# Fecal short- and medium-chain fatty acids in skin psoriasis compared with healthy controls

Stool from people with psoriasis confined to the skin was compared with stool from healthy matched controls. Fatty acids were measured by targeted gas chromatography–mass spectrometry. The work belongs to a study of whether the gut microbiota and its fermentation products differ in psoriasis and psoriatic arthritis.

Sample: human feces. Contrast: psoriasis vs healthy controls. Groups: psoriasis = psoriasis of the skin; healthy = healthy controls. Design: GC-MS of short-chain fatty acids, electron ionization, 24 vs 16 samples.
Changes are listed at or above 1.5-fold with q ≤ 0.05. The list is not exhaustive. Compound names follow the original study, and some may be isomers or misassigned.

Of 8 compounds tested, none was higher and 2 lower in “psoriasis” than in “healthy”.

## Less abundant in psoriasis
Hexanoic acid: 2.7×; Heptanoic acid: 1.7×.

Hexanoate and heptanoate, both medium-chain fatty acids, are lower in psoriasis. Stool fatty acid levels also depend on diet and transit time.